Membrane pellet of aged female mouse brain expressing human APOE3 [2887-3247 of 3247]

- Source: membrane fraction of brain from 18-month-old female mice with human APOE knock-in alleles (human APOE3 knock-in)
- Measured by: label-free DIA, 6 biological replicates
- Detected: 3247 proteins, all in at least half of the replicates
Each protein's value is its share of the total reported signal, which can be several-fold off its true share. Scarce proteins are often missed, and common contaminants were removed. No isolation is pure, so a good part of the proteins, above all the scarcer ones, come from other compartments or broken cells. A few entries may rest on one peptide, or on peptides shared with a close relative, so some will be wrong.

gene name,description,abundance (ppm),detected in,known location
Tmcc2,Transmembrane and coiled-coil domains protein 2,13,6/6,endoplasmic reticulum
Tmem266,Transmembrane protein 266,13,5/6,cell projection and dendrite
Serpinb6,Serpin B6,13,6/6,cytoplasm
Stk26,Serine/threonine-protein kinase 26,13,3/6,cytoplasm and Golgi
Chtop,Chromatin target of PRMT1 protein,13,6/6,nucleus and nucleolus
Rnf170,E3 ubiquitin-protein ligase RNF170,13,6/6,endoplasmic reticulum
Rps6ka2,Ribosomal protein S6 kinase alpha-2,13,3/6,nucleus and cytoplasm
Dock7,Dedicator of cytokinesis protein 7,13,6/6,cell projection and axon
Pkia,cAMP-dependent protein kinase inhibitor alpha,13,3/6,
Tmem167a,Protein kish-A,13,3/6,Golgi
Pbrm1,Protein polybromo-1,13,6/6,nucleus
Armc8,Armadillo repeat-containing protein 8,13,3/6,nucleus and cytoplasm
Tgm2,Protein-glutamine gamma-glutamyltransferase 2,13,3/6,cytoplasm and cytosol
Grik3,"Glutamate receptor ionotropic, kainate 3",13,3/6,cell membrane and postsynaptic cell membrane
Ccdc88a,Girdin,13,3/6,cell membrane and cytoplasm
Gabra4,Gamma-aminobutyric acid receptor subunit alpha-4,13,6/6,cell membrane and postsynaptic cell membrane
Map4k4,Mitogen-activated protein kinase kinase kinase kinase 4,13,6/6,cytoplasm
Adcy8,Adenylate cyclase type 8,13,6/6,cell membrane and basolateral cell membrane
Eif4g3,Eukaryotic translation initiation factor 4 gamma 3,13,3/6,
Sgsm1,Small G protein signaling modulator 1,13,3/6,Golgi and cytoplasm
Ppox,Protoporphyrinogen oxidase,13,3/6,mitochondrion
Nup160,Nuclear pore complex protein Nup160,13,6/6,nucleus and nuclear pore complex
Matk,Megakaryocyte-associated tyrosine-protein kinase,13,6/6,cytoplasm and membrane
Fn1,Fibronectin,13,3/6,secreted and extracellular space
Actl6b,Actin-like protein 6B,13,3/6,nucleus
Fnta,Protein farnesyltransferase/geranylgeranyltransferase type-1 subunit alpha,13,6/6,
Stk24,Serine/threonine-protein kinase 24,13,3/6,cytoplasm and nucleus
Nrbp1,Nuclear receptor-binding protein,13,3/6,cytoplasm and cell cortex
Hnrnpul1,Heterogeneous nuclear ribonucleoprotein U-like protein 1,13,3/6,nucleus
Gfer,FAD-linked sulfhydryl oxidase ALR,12,5/6,mitochondrion
Gnpat,Dihydroxyacetone phosphate acyltransferase,12,3/6,peroxisome
Hebp1,Heme-binding protein 1,12,3/6,cytoplasm
Col2a1,Collagen alpha-1(II) chain,12,3/6,secreted and extracellular space
Grcc10,Protein C10,12,3/6,cytoplasm
Sirt5,"NAD-dependent protein deacylase sirtuin-5, mitochondrial",12,6/6,mitochondrion and cytoplasm
Rae1,mRNA export factor,12,3/6,cytoplasm and nucleus
Spag1,Sperm-associated antigen 1,12,3/6,cytoplasm and dynein axonemal particle
Mdp1,Magnesium-dependent phosphatase 1,12,6/6,
Pcyt2,Ethanolamine-phosphate cytidylyltransferase,12,6/6,
Phkb,Phosphorylase b kinase regulatory subunit beta,12,6/6,cell membrane
Mrs2,"Magnesium transporter MRS2 homolog, mitochondrial",12,3/6,mitochondrion
Srrm1,Serine/arginine repetitive matrix protein 1,12,3/6,nucleus
Eefsec,Selenocysteine-specific elongation factor,12,6/6,cytoplasm and nucleus
Terf2ip,Telomeric repeat-binding factor 2-interacting protein 1,12,3/6,nucleus and cytoplasm
Ppil1,Peptidyl-prolyl cis-trans isomerase-like 1,12,5/6,nucleus
Ap1s1,AP-1 complex subunit sigma-1A,12,6/6,Golgi and cytoplasmic vesicle membrane
Adprh,ADP-ribosylhydrolase ARH1,12,3/6,
Cers2,Ceramide synthase 2,12,5/6,endoplasmic reticulum
Vps37c,Vacuolar protein sorting-associated protein 37C,12,3/6,late endosome membrane
Yme1l1,ATP-dependent zinc metalloprotease YME1L1,12,6/6,mitochondrion
Thoc2,THO complex subunit 2,12,3/6,nucleus and cytoplasm
Clcn4,H(+)/Cl(-) exchange transporter 4,12,3/6,early endosome membrane and late endosome membrane
Fam171b,Protein FAM171B,12,3/6,cytoplasmic granule and membrane
Aco1,Cytoplasmic aconitate hydratase,12,3/6,cytoplasm and cytosol
Ppm1f,Protein phosphatase 1F,12,5/6,
Arhgap5,Rho GTPase-activating protein 5,12,3/6,cytoplasm and cell membrane
Cbln1,Cerebellin-1,12,6/6,secreted and postsynaptic cell membrane
Lipe,Hormone-sensitive lipase,12,6/6,cell membrane and membrane
Psme1,Proteasome activator complex subunit 1,12,4/6,
Vps41,Vacuolar protein sorting-associated protein 41 homolog,12,3/6,endosome membrane and late endosome membrane
Timm9,Mitochondrial import inner membrane translocase subunit Tim9,12,6/6,mitochondrion
Sh2d5,SH2 domain-containing protein 5,11,3/6,postsynaptic density
Sv2c,Synaptic vesicle glycoprotein 2C,11,3/6,cytoplasmic vesicle and secretory vesicle
Cstf3,Cleavage stimulation factor subunit 3,11,3/6,nucleus
Gtf2i,General transcription factor II-I,11,6/6,cytoplasm and nucleus
Icmt,Protein-S-isoprenylcysteine O-methyltransferase,11,6/6,endoplasmic reticulum
Slc25a15,Mitochondrial ornithine transporter 1,11,3/6,mitochondrion
Gipc1,PDZ domain-containing protein GIPC1,11,3/6,cytoplasm and membrane
Eif6,Eukaryotic translation initiation factor 6,11,6/6,cytoplasm and nucleus
Ap3s1,AP-3 complex subunit sigma-1,11,6/6,Golgi and cytoplasmic vesicle membrane
Nudt3,Diphosphoinositol polyphosphate phosphohydrolase 1,11,6/6,cytoplasm and nucleus
Slc12a3,Solute carrier family 12 member 3,11,3/6,cell membrane and apical cell membrane
Eif3m,Eukaryotic translation initiation factor 3 subunit M,11,3/6,cytoplasm
Etnppl,Ethanolamine-phosphate phospho-lyase,11,6/6,mitochondrion
Bag4,BAG family molecular chaperone regulator 4,11,6/6,cytoplasm
Ankh,Mineralization regulator ANKH,11,6/6,cell membrane
Qki,KH domain-containing RNA-binding protein QKI,11,3/6,cytoplasm and nucleus
Sarnp,SAP domain-containing ribonucleoprotein,11,6/6,nucleus
Cacna1b,Voltage-dependent N-type calcium channel subunit alpha-1B,11,3/6,membrane
Ufl1,E3 UFM1-protein ligase 1,11,3/6,endoplasmic reticulum and cytoplasm
Mrpl9,Large ribosomal subunit protein bL9m,11,3/6,mitochondrion
Nwd2,NACHT and WD repeat domain-containing protein 2,11,3/6,
Mrpl37,Large ribosomal subunit protein mL37,11,3/6,mitochondrion
Rragd,Ras-related GTP-binding protein D,11,3/6,cytoplasm and nucleus
Prkag1,5'-AMP-activated protein kinase subunit gamma-1,11,6/6,
Nup107,Nuclear pore complex protein Nup107,11,3/6,nucleus and nuclear pore complex
Nedd4,E3 ubiquitin-protein ligase NEDD4,11,3/6,cytoplasm and nucleus
Cul2,Cullin-2,11,3/6,nucleus
Rpl22l1,Ribosomal protein eL22-like 1,11,3/6,
Wipi2,WD repeat domain phosphoinositide-interacting protein 2,11,3/6,preautophagosomal structure membrane
Dglucy,"D-glutamate cyclase, mitochondrial",11,3/6,mitochondrion
Q9CPS8,Small membrane A-kinase anchor protein,11,6/6,cell membrane
Eea1,Early endosome antigen 1,10,3/6,cytoplasm and early endosome membrane
Col1a2,Collagen alpha-2(I) chain,10,3/6,secreted and extracellular space
Snrpf,Small nuclear ribonucleoprotein F,10,3/6,cytoplasm and cytosol
Slc25a24,Mitochondrial adenyl nucleotide antiporter SLC25A24,10,6/6,mitochondrion
Prrc2c,Protein PRRC2C,10,6/6,cytoplasm and stress granule
Trpm1,Transient receptor potential cation channel subfamily M member 1,10,4/6,cell membrane and endoplasmic reticulum
Mzt2,Mitotic-spindle organizing protein 2,10,3/6,cytoplasm and cytoskeleton
Mars1,"Methionine--tRNA ligase, cytoplasmic",10,3/6,cytoplasm and cytosol
Bcar1,Breast cancer anti-estrogen resistance protein 1,10,3/6,cell junction and focal adhesion
Nup85,Nuclear pore complex protein Nup85,10,6/6,nucleus and nuclear pore complex
Ube4a,Ubiquitin conjugation factor E4 A,10,3/6,cytoplasm
Ppp1r12b,Protein phosphatase 1 regulatory subunit 12B,10,5/6,cytoplasm and cytoskeleton
Jakmip3,Janus kinase and microtubule-interacting protein 3,10,3/6,Golgi
Cbr2,Carbonyl reductase [NADPH] 2,10,6/6,mitochondrion
Gipc2,PDZ domain-containing protein GIPC2,10,3/6,cytoplasm
Ppp1r12c,Protein phosphatase 1 regulatory subunit 12C,10,3/6,cytoplasm and cytoskeleton
Sh2d3c,SH2 domain-containing protein 3C,10,5/6,cytoplasm and cell membrane
Bltp3b,Bridge-like lipid transfer protein family member 3B,10,3/6,cytoplasm and cytosol
Fam131b,Protein FAM131B,10,6/6,
mt-Nd3,NADH-ubiquinone oxidoreductase chain 3,10,3/6,mitochondrion
Zmpste24,CAAX prenyl protease 1 homolog,10,3/6,endoplasmic reticulum and nucleus
Itpa,Inosine triphosphate pyrophosphatase,10,3/6,cytoplasm
Psmb7,Proteasome subunit beta type-7,9.9,3/6,cytoplasm and nucleus
Bckdk,Branched-chain alpha-ketoacid dehydrogenase kinase,9.9,3/6,mitochondrion
Rragb,Ras-related GTP-binding protein B,9.9,3/6,cytoplasm and lysosome
Uba5,Ubiquitin-like modifier-activating enzyme 5,9.9,6/6,cytoplasm and nucleus
Reep1,Receptor expression-enhancing protein 1,9.8,3/6,membrane and mitochondrion
Ikbkg,NF-kappa-B essential modulator,9.8,3/6,cytoplasm and nucleus
Chd5,Chromodomain-helicase-DNA-binding protein 5,9.8,3/6,nucleus and chromosome
Tmem177,Transmembrane protein 177,9.8,3/6,mitochondrion
Cox7a1,"Cytochrome c oxidase subunit 7A1, mitochondrial",9.8,4/6,mitochondrion
Cntnap5a,Contactin-associated protein like 5-1,9.6,3/6,membrane
Psmb6,Proteasome subunit beta type-6,9.6,5/6,cytoplasm and nucleus
Meak7,MTOR-associated protein MEAK7,9.6,3/6,membrane and cytoplasm
Tsc2,Tuberin,9.6,3/6,lysosome and cytoplasm
Phaf1,Phagosome assembly factor 1,9.5,5/6,cytoplasm and preautophagosomal structure
Ass1,Argininosuccinate synthase,9.4,6/6,cytoplasm and cytosol
Washc1,WASH complex subunit 1,9.4,3/6,early endosome membrane and recycling endosome membrane
Coch,Cochlin,9.4,3/6,secreted and extracellular space
Tnfrsf21,Tumor necrosis factor receptor superfamily member 21,9.4,3/6,cell membrane
Wdr5,WD repeat-containing protein 5,9.3,3/6,nucleus
Galc,Galactocerebrosidase,9.3,5/6,lysosome
Mlst8,Target of rapamycin complex subunit LST8,9.2,3/6,lysosome and cytoplasm
Kif5a,Kinesin heavy chain isoform 5A,9.2,3/6,cytoplasm and perinuclear region
Sidt1,SID1 transmembrane family member 1,9.2,3/6,membrane
Gstm7,Glutathione S-transferase Mu 7,9.1,3/6,cytoplasm
Trir,Telomerase RNA component interacting RNase,9.1,6/6,
Spata2l,Spermatogenesis-associated protein 2-like protein,9.1,3/6,
Carmil1,F-actin-uncapping protein LRRC16A,9.1,5/6,cytoplasm and cytoskeleton
Prelid3a,PRELI domain containing protein 3A,9.1,5/6,mitochondrion
Brcc3,Lys-63-specific deubiquitinase BRCC36,9,3/6,nucleus and cytoplasm
Pip4p2,"Type 2 phosphatidylinositol 4,5-bisphosphate 4-phosphatase",9,3/6,late endosome membrane and lysosome
Frmpd4,FERM and PDZ domain-containing protein 4,8.8,5/6,cell projection and dendritic spine
Coro7,Coronin-7,8.8,3/6,Golgi and cytoplasmic vesicle
Pxmp2,Peroxisomal membrane protein 2,8.8,6/6,peroxisome
Mcee,"Methylmalonyl-CoA epimerase, mitochondrial",8.7,3/6,mitochondrion
Anp32e,Acidic leucine-rich nuclear phosphoprotein 32 family member E,8.7,3/6,cytoplasm and nucleus
Itgb5,Integrin beta-5,8.6,3/6,cell membrane
Mycbp2,E3 ubiquitin-protein ligase MYCBP2,8.6,3/6,nucleus and cell projection
Cnnm3,Metal transporter CNNM3,8.5,6/6,cell membrane
Alpl,"Alkaline phosphatase, tissue-nonspecific isozyme",8.5,3/6,cell membrane and extracellular vesicle membrane
Slc27a2,Long-chain fatty acid transport protein 2,8.4,3/6,endoplasmic reticulum and peroxisome
Appl2,DCC-interacting protein 13-beta,8.4,6/6,early endosome membrane and nucleus
Adgrg1,Adhesion G-protein coupled receptor G1,8.4,3/6,cell membrane and secreted
Atrn,Attractin,8.4,6/6,cell membrane
Lzts3,Leucine zipper putative tumor suppressor 3,8.4,3/6,synapse and postsynaptic density
Ptpn5,Tyrosine-protein phosphatase non-receptor type 5,8.4,6/6,endoplasmic reticulum and cytoplasm
Hspb1,Heat shock protein beta-1,8.4,3/6,cytoplasm and nucleus
Nup188,Nucleoporin NUP188,8.4,6/6,nucleus and nuclear pore complex
Naga,Alpha-N-acetylgalactosaminidase,8.3,6/6,lysosome
Kif3a,Kinesin-like protein KIF3A,8.3,6/6,cytoplasm and cytoskeleton
Abce1,ATP-binding cassette sub-family E member 1,8.3,3/6,cytoplasm and mitochondrion
Pdxdc1,Pyridoxal-dependent decarboxylase domain-containing protein 1,8.3,3/6,
Eif4e,Eukaryotic translation initiation factor 4E,8.2,3/6,cytoplasm and p-body
Ccm2,Cerebral cavernous malformations protein 2 homolog,8.2,3/6,cytoplasm
Lmbrd1,Lysosomal cobalamin transport escort protein LMBD1,8.2,3/6,endoplasmic reticulum and lysosome
Pak2,Serine/threonine-protein kinase PAK 2,8.2,3/6,cytoplasm and nucleus
Sf3b5,Splicing factor 3B subunit 5,8.2,3/6,nucleus
Usp30,Ubiquitin carboxyl-terminal hydrolase 30,8.1,6/6,mitochondrion
Pitpnm3,Membrane-associated phosphatidylinositol transfer protein 3,8.1,3/6,endomembrane system
Ppm1e,Protein phosphatase 1E,8.1,3/6,nucleus and cytoplasm
Cspg4,Chondroitin sulfate proteoglycan 4,8.1,6/6,cell membrane and apical cell membrane
Naaa,N-acylethanolamine-hydrolyzing acid amidase,8,3/6,lysosome and membrane
Gatad2b,Transcriptional repressor p66-beta,8,6/6,nucleus and chromosome
Gprasp1,G-protein coupled receptor-associated sorting protein 1,7.9,6/6,cytoplasm
Cetn2,Centrin-2,7.9,3/6,cytoplasm and cytoskeleton
Kdm6b,Lysine-specific demethylase 6B,7.9,3/6,nucleus
Kif3b,Kinesin-like protein KIF3B,7.9,6/6,cytoplasm and cytoskeleton
Kcnd3,A-type voltage-gated potassium channel KCND3,7.8,3/6,cell membrane and sarcolemma
Exoc3l4,Exocyst complex component 3-like protein 4,7.8,3/6,
Pcsk1n,ProSAAS,7.8,3/6,secreted and Golgi
Fkbp15,FK506-binding protein 15,7.8,3/6,cytoplasm and cell projection
Mfsd4a,Major facilitator superfamily domain-containing protein 4A,7.8,3/6,membrane
Atp5if1,"ATPase inhibitor, mitochondrial",7.8,3/6,mitochondrion
Rnpep,Aminopeptidase B,7.7,3/6,secreted
Tomm7,Mitochondrial import receptor subunit TOM7 homolog,7.7,3/6,mitochondrion
Shroom2,Protein Shroom2,7.7,3/6,apical cell membrane and cell junction
Fam234b,Protein FAM234B,7.7,3/6,membrane and Golgi
Lgi4,Leucine-rich repeat LGI family member 4,7.7,3/6,secreted
Helz2,3'-5' exoribonuclease HELZ2,7.6,3/6,cytoplasm
Timm10,Mitochondrial import inner membrane translocase subunit Tim10,7.5,4/6,mitochondrion
C2cd2,C2 domain-containing protein 2,7.5,5/6,membrane
Dtd1,D-aminoacyl-tRNA deacylase 1,7.5,3/6,nucleus and cytoplasm
Ube2k,Ubiquitin-conjugating enzyme E2 K,7.4,3/6,cytoplasm
Metap2,Methionine aminopeptidase 2,7.3,6/6,cytoplasm
Gspt1,Eukaryotic peptide chain release factor GTP-binding subunit ERF3A,7.3,3/6,
Vldlr,Very low-density lipoprotein receptor,7.3,3/6,membrane and clathrin-coated pit
Scfd2,Sec1 family domain-containing protein 2,7.2,6/6,
Lrfn4,Leucine-rich repeat and fibronectin type-III domain-containing protein 4,7.2,6/6,membrane
Rgs12,Regulator of G-protein signaling 12,7.1,3/6,nucleus and cytoplasm
Rab30,Ras-related protein Rab-30,7.1,3/6,membrane and Golgi
Cc2d1a,Coiled-coil and C2 domain-containing protein 1A,7,3/6,cytoplasm and nucleus
Armcx3,Armadillo repeat-containing X-linked protein 3,7,3/6,mitochondrion and cytoplasm
Cdkl5,Cyclin-dependent kinase-like 5,7,3/6,nucleus and cytoplasm
Porcn,Protein-serine O-palmitoleoyltransferase porcupine,7,3/6,endoplasmic reticulum
Cntn3,Contactin-3,7,3/6,cell membrane
Rps5,Small ribosomal subunit protein uS7,6.9,3/6,cytoplasm and nucleus
Inpp5f,Phosphatidylinositide phosphatase SAC2,6.9,6/6,membrane and clathrin-coated pit
Robo2,Roundabout homolog 2,6.9,3/6,membrane
Odr4,Protein odr-4 homolog,6.9,3/6,membrane
Chrm1,Muscarinic acetylcholine receptor M1,6.9,3/6,cell membrane and postsynaptic cell membrane
Rilpl1,RILP-like protein 1,6.8,6/6,cytoplasm and cytosol
Ikbkb,Inhibitor of nuclear factor kappa-B kinase subunit beta,6.8,6/6,cytoplasm and nucleus
Slc33a1,Acetyl-coenzyme A transporter 1,6.8,5/6,endoplasmic reticulum
Frrs1l,DOMON domain-containing protein FRRS1L,6.8,4/6,cell membrane and synapse
Ppip5k2,Inositol hexakisphosphate and diphosphoinositol-pentakisphosphate kinase 2,6.7,3/6,cytoplasm and cytosol
Jph3,Junctophilin-3,6.7,3/6,cell membrane and endoplasmic reticulum
Cars2,"Probable cysteine--tRNA ligase, mitochondrial",6.7,3/6,mitochondrion
Nyap2,Neuronal tyrosine-phosphorylated phosphoinositide-3-kinase adapter 2,6.7,3/6,
Washc4,WASH complex subunit 4,6.6,6/6,early endosome
Heatr5b,HEAT repeat-containing protein 5B,6.6,3/6,cytoplasm and perinuclear region
Fxyd1,Phospholemman,6.6,3/6,cell membrane and sarcolemma
Sec61a2,Protein transport protein Sec61 subunit alpha isoform 2,6.6,6/6,endoplasmic reticulum
Npc1,NPC intracellular cholesterol transporter 1,6.5,6/6,late endosome membrane and lysosome
Atg5,Autophagy protein 5,6.5,3/6,cytoplasm and preautophagosomal structure membrane
Gabarapl1,Gamma-aminobutyric acid receptor-associated protein-like 1,6.5,3/6,cytoplasmic vesicle and autophagosome
Mtss1,Protein MTSS 1,6.3,6/6,cytoplasm and cytoskeleton
Ddah2,Putative hydrolase DDAH2,6.3,3/6,cytoplasm and mitochondrion
Vps28,Vacuolar protein sorting-associated protein 28 homolog,6.3,5/6,cell membrane and late endosome membrane
Fbxo3,F-box only protein 3,6.3,3/6,nucleus
Wbp2,WW domain-binding protein 2,6.3,3/6,cytoplasm and nucleus
Sar1b,Small COPII coat GTPase SAR1B,6.2,3/6,endoplasmic reticulum and Golgi
Tiam2,Rho guanine nucleotide exchange factor TIAM2,6.2,6/6,cytoplasm and cell projection
Tbc1d17,TBC1 domain family member 17,6.1,3/6,cytoplasmic vesicle and autophagosome
Pld1,Phospholipase D1,6.1,6/6,cytoplasm and perinuclear region
Tbc1d9b,TBC1 domain family member 9B,6.1,6/6,membrane
Ogfrl1,Opioid growth factor receptor-like protein 1,6,3/6,
Mrpl44,Large ribosomal subunit protein mL44,6,3/6,mitochondrion
Bri3bp,BRI3-binding protein,6,3/6,mitochondrion
Ccdc6,Coiled-coil domain-containing protein 6,5.9,3/6,cytoplasm and cytoskeleton
Mcrip1,Mapk-regulated corepressor-interacting protein 1,5.9,3/6,nucleus and cytoplasm
Nipa1,Magnesium transporter NIPA1,5.9,6/6,cell membrane and early endosome
C2cd5,C2 domain-containing protein 5,5.8,3/6,cytoplasmic vesicle membrane and cytoplasm
Prune2,Protein prune homolog 2,5.8,3/6,cytoplasm
Acbd5,Acyl-CoA-binding domain-containing protein 5,5.6,3/6,peroxisome
Dpp9,Dipeptidyl peptidase 9,5.6,3/6,cytoplasm and cytosol
Rpl35,Large ribosomal subunit protein uL29,5.6,3/6,cytoplasm
Gjc3,Gap junction gamma-3 protein,5.6,3/6,cell membrane and cell junction
Slc8a3,Sodium/calcium exchanger 3,5.6,3/6,cell membrane and perikaryon
Dolk,Dolichol kinase,5.5,6/6,endoplasmic reticulum
Slc26a6,Solute carrier family 26 member 6,5.5,6/6,cell membrane and apical cell membrane
Acbd3,Golgi resident protein GCP60,5.4,3/6,Golgi and mitochondrion
Tcof1,Treacle protein,5.4,3/6,nucleus and nucleolus
Adar,Double-stranded RNA-specific adenosine deaminase,5.3,3/6,cytoplasm and nucleus
Diaph1,Protein diaphanous homolog 1,5.3,3/6,cell membrane and cell projection
Mtrex,Exosome RNA helicase MTR4,5.2,3/6,nucleus and nucleoplasm
Frmd4a,FERM domain-containing protein 4A,5.2,3/6,cytoplasm and cytoskeleton
Entpd1,Ectonucleoside triphosphate diphosphohydrolase 1,5.2,3/6,membrane and caveola
S100a5,Protein S100-A5,5.2,3/6,
Nt5c2,Cytosolic purine 5'-nucleotidase,5.2,3/6,cytoplasm and cytosol
Mmab,Corrinoid adenosyltransferase MMAB,5.1,5/6,mitochondrion
Ahi1,Jouberin,5.1,3/6,cytoplasm and cytoskeleton
Dnajb1,DnaJ homolog subfamily B member 1,5.1,3/6,cytoplasm and nucleus
Crtc1,CREB-regulated transcription coactivator 1,5.1,6/6,cytoplasm and nucleus
Tstd3,Thiosulfate sulfurtransferase/rhodanese-like domain-containing protein 3,5,3/6,
Bbs1,BBSome complex member BBS1,5,6/6,cell projection and cilium membrane
Rnf31,E3 ubiquitin-protein ligase RNF31,4.9,6/6,cytoplasm
Hexa,Beta-hexosaminidase subunit alpha,4.8,3/6,lysosome
Stom,Stomatin,4.8,3/6,cell membrane and cytoplasm
Clstn1,Calsyntenin-1,4.8,3/6,postsynaptic cell membrane and endoplasmic reticulum
Scyl1,N-terminal kinase-like protein,4.7,6/6,cytoplasm and cytoskeleton
Stx17,Syntaxin-17,4.7,6/6,endoplasmic reticulum and smooth endoplasmic reticulum membrane
Mms19,MMS19 nucleotide excision repair protein homolog,4.7,4/6,nucleus and cytoplasm
Arpp19,cAMP-regulated phosphoprotein 19,4.7,3/6,cytoplasm
Mpi,Mannose-6-phosphate isomerase,4.7,3/6,cytoplasm
Zwint,Outer kinetochore KNL1 complex subunit ZWINT,4.7,3/6,nucleus and chromosome
Col18a1,Collagen alpha-1(XVIII) chain,4.6,3/6,secreted and extracellular space
Cep152,Centrosomal protein of 152 kDa,4.6,3/6,cytoplasm and cytoskeleton
Pmm1,Phosphomannomutase 1,4.6,3/6,cytoplasm
Lamtor5,Ragulator complex protein LAMTOR5,4.5,3/6,lysosome and cytoplasm
Ano8,Anoctamin-8,4.5,3/6,cell membrane
Lclat1,Lysocardiolipin acyltransferase 1,4.4,3/6,endoplasmic reticulum
Ehbp1,EH domain-binding protein 1,4.3,3/6,cytoplasm and membrane
Usp24,Ubiquitin carboxyl-terminal hydrolase 24,4.3,6/6,
Denr,Density-regulated protein,4.3,3/6,cytoplasm
Serinc1,Serine incorporator 1,4.2,3/6,endoplasmic reticulum
Higd2a,HIG1 domain family member 2A,4.2,6/6,mitochondrion
Nat10,RNA cytidine acetyltransferase,4,3/6,nucleus and nucleolus
Casq2,Calsequestrin-2,4,3/6,sarcoplasmic reticulum lumen
Col3a1,Collagen alpha-1(III) chain,4,3/6,secreted and extracellular space
Lpar1,Lysophosphatidic acid receptor 1,4,6/6,cell surface and cell membrane
Nfu1,"NFU1 iron-sulfur cluster scaffold homolog, mitochondrial",4,4/6,mitochondrion and cytoplasm
Sdf2,Stromal cell-derived factor 2,3.9,3/6,secreted
Vta1,Vacuolar protein sorting-associated protein VTA1 homolog,3.9,3/6,cytoplasm and endosome membrane
Brox,BRO1 domain-containing protein BROX,3.9,6/6,nucleus
Arf2,ADP-ribosylation factor 2,3.9,3/6,Golgi
Vamp7,Vesicle-associated membrane protein 7,3.8,3/6,cytoplasmic vesicle and secretory vesicle membrane
Lcp1,Plastin-2,3.8,3/6,cytoplasm and cytoskeleton
Rnf11,RING finger protein 11,3.6,3/6,early endosome and recycling endosome
Pelo,Protein pelota homolog,3.6,3/6,cytoplasm
Gatm,"Glycine amidinotransferase, mitochondrial",3.6,3/6,mitochondrion
Tmem63c,Osmosensitive cation channel TMEM63C,3.5,3/6,endoplasmic reticulum and cell membrane
Pdcd10,Programmed cell death protein 10,3.4,3/6,cytoplasm and Golgi
Map2k2,Dual specificity mitogen-activated protein kinase kinase 2,3.4,4/6,cytoplasm and membrane
Wdr81,WD repeat-containing protein 81,3.3,6/6,early endosome membrane and late endosome membrane
Serpina1a,Alpha-1-antitrypsin 1-1,3.3,4/6,secreted
Camk2n1,Calcium/calmodulin-dependent protein kinase II inhibitor 1,3.2,3/6,synapse and cell projection
Sltm,SAFB-like transcription modulator,3.2,3/6,nucleus
Stat3,Signal transducer and activator of transcription 3,3.1,6/6,cytoplasm and nucleus
Jak1,Tyrosine-protein kinase JAK1,3,6/6,endomembrane system
Ufc1,Ubiquitin-fold modifier-conjugating enzyme 1,2.9,3/6,
Uba2,SUMO-activating enzyme subunit 2,2.9,5/6,cytoplasm and nucleus
Hmgn3,High mobility group nucleosome-binding domain-containing protein 3,2.9,3/6,nucleus
Pgbd5,PiggyBac transposable element-derived protein 5,2.8,3/6,nucleus
Ptgs1,Prostaglandin G/H synthase 1,2.8,6/6,microsome membrane and endoplasmic reticulum
Fbxw11,F-box/WD repeat-containing protein 11,2.7,5/6,cytoplasm and nucleus
Sgce,Epsilon-sarcoglycan,2.7,6/6,cell membrane and sarcolemma
Smdt1,"Essential MCU regulator, mitochondrial",2.7,3/6,mitochondrion
Pak3,Serine/threonine-protein kinase PAK 3,2.6,3/6,cytoplasm
Hax1,HCLS1-associated protein X-1,2.6,4/6,mitochondrion and endoplasmic reticulum
Cygb,Cytoglobin,2.5,6/6,cytoplasm and nucleus
Nhsl2,NHS-like protein 2,2.5,3/6,
Efnb3,Ephrin-B3,2.4,3/6,membrane
Tspo,Translocator protein,2.4,5/6,mitochondrion and membrane
Kcnj12,ATP-sensitive inward rectifier potassium channel 12,2.3,5/6,membrane and cell membrane
Ildr2,Immunoglobulin-like domain-containing receptor 2,2.3,3/6,endoplasmic reticulum and cell junction
Tbcd,Tubulin-specific chaperone D,2.2,3/6,cell junction and tight junction
Slc14a1,Urea transporter 1,2,3/6,cell membrane and basolateral cell membrane
Prorp,Mitochondrial ribonuclease P catalytic subunit,2,4/6,mitochondrion
Tmem175,Endosomal/lysosomal proton channel TMEM175,1.9,3/6,endosome membrane and lysosome
Tmem209,Transmembrane protein 209,1.9,5/6,membrane and nucleus
Tmem132e,Transmembrane protein 132E,1.9,3/6,membrane
Plxna3,Plexin-A3,1.7,3/6,cell membrane
Ttc1,Tetratricopeptide repeat protein 1,1.7,4/6,
mt-Co3,Cytochrome c oxidase subunit 3,1.6,5/6,mitochondrion
Bag3,BAG family molecular chaperone regulator 3,1.5,3/6,nucleus and cytoplasm
Sorcs2,VPS10 domain-containing receptor SorCS2,1.5,3/6,cell membrane and cell projection
Eif2b1,Translation initiation factor eIF2B subunit alpha,1.4,3/6,cytoplasm and cytosol
Ripor1,Rho family-interacting cell polarization regulator 1,1.3,3/6,cytoplasm and Golgi
Pbx1,Pre-B-cell leukemia transcription factor 1,1.3,4/6,nucleus
Timmdc1,"Complex I assembly factor TIMMDC1, mitochondrial",1.3,3/6,mitochondrion
Gfpt1,Glutamine--fructose-6-phosphate aminotransferase [isomerizing] 1,1.3,3/6,
Gtf3c4,General transcription factor 3C polypeptide 4,1.3,3/6,nucleus
H2ax,Histone H2AX,1.2,3/6,nucleus and chromosome
Plaat3,Phospholipase A and acyltransferase 3,1.2,3/6,cell membrane and cytoplasm
Dcun1d3,DCN1-like protein 3,1.2,3/6,cell membrane and cytoplasm
Arhgef10,Rho guanine nucleotide exchange factor 10,1.1,3/6,
Gprasp2,G-protein coupled receptor-associated sorting protein 2,0.89,3/6,
Ankfy1,Rabankyrin-5,0.89,3/6,cytoplasm and endosome membrane
Sh3pxd2a,SH3 and PX domain-containing protein 2A,0.82,3/6,cytoplasm and cell projection
Arih2,E3 ubiquitin-protein ligase ARIH2,0.77,3/6,nucleus and cytoplasm
Hmgn2,Non-histone chromosomal protein HMG-17,0.74,3/6,nucleus and cytoplasm
Akap1,"A-kinase anchor protein 1, mitochondrial",0.68,3/6,mitochondrion and endoplasmic reticulum
Plppr2,Phospholipid phosphatase-related protein type 2,0.62,3/6,membrane
Med25,Mediator of RNA polymerase II transcription subunit 25,0.6,3/6,nucleus
Nrgn,Neurogranin,0.45,3/6,cytoplasm and synapse
Rtp2,Receptor-transporting protein 2,0.44,3/6,cell membrane
Fan1,Fanconi-associated nuclease 1,0.4,3/6,nucleus
Arl6ip1,ADP-ribosylation factor-like protein 6-interacting protein 1,0.34,3/6,endomembrane system and endoplasmic reticulum